# Rattus norvegicus Bicd1 (BICD cargo adaptor 1) [D4ADZ2]

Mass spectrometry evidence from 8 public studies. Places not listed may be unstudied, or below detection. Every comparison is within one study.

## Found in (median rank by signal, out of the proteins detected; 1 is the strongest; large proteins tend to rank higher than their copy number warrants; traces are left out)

• neurointermediate lobe of pituitary [rank 2700 of 7800 (1 study)]
• hippocampus [rank 3600 of 8000 (3 studies, 2100 to 3700)]
• cardiomyocytes [rank 3400 of 5500 (1 study)]
• INS-1E cells [rank 5400 of 10000 (1 study)]

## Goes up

• membrane-enriched fraction of rat L6 myoblast cell line differentiated into myotubes | 7-day myotubes vs undifferentiated myoblasts | 1.7× (n=3)

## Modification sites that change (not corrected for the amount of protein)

• S570 phosphorylation (D4ADZ2): differentiated rat L6 myotubes | hyperosmotic stress vs untreated | 1.7× higher (n=3)